== BCAL3193 – DUF883 domain-containing protein in Burkholderia cenocepacia [B4ECY4] ==

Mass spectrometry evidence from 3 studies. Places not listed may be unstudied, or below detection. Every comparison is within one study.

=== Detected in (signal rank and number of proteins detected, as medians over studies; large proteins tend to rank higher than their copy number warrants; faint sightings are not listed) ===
cultured cells  no. 980 of 2600 (3 studies, 220 to 2200)

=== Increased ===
Burkholderia cenocepacia K56-2 whole cells grown in LB | OGC deletion vs wild type | 2-fold (n=5)

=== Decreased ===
Burkholderia cenocepacia K56-2 cells | BCAM0505 deletion vs wild type | 6.6-fold (n=4)